Felis catus RRM domain-containing protein (NONO)

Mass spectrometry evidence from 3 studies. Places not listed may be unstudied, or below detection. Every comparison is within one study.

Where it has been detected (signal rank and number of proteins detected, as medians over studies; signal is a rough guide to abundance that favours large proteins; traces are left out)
renal medulla — no. 500 of 2400 (1 study)
renal cortex — no. 730 of 2600 (1 study)
oocytes — no. 980 of 3200 (1 study)
brain — no. 660 of 1300 (1 study)